Acylcarnitine profile of human GSC 8-11 glioblastoma stem-like cells with scrambled shRNA

Human GSC 8-11 glioblastoma stem-like cells carrying a non-targeting (scrambled) shRNA were pelleted, and their carnitine and acylcarnitines were measured by targeted LC-MS/MS. Acylcarnitines are the form in which fatty acyl groups are shuttled into mitochondria for beta-oxidation, so their chain lengths reflect which fatty acids the cells are handling.

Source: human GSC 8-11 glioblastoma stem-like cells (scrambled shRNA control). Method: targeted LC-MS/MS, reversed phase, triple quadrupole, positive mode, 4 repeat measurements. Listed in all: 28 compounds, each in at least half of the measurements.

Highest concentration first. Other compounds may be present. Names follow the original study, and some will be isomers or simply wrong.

- Carnitine
- CAR 2:0
- CAR 16:0
- CAR 18:1
- CAR 4:0
- CAR 5:0
- CAR 16:1
- CAR 14:0
- CAR 18:2
- CAR 18:0
- CAR 14:1
- CAR 20:4
- CAR 18:3
- CAR 20:2
- CAR 12:0
- CAR 14:2
- CAR 16:0;OH
- CAR 18:2;OH
- CAR 20:1
- CAR 8:0
- CAR 12:1
- CAR 10:0
- CAR 5:0-DC
- CAR 14:0;OH
- CAR 12:0;OH
- CAR 8:1
- CAR 20:0
- CAR 10:1

Free carnitine and acetylcarnitine (CAR 2:0) far exceed every other species, as expected when acetyl-CoA is the common end product of fatty acid and other oxidation. Among longer chains, palmitoyl (16:0) and oleoyl (18:1) carnitines lead, and short branched or dicarboxylic species such as C5 and glutarylcarnitine are also detected.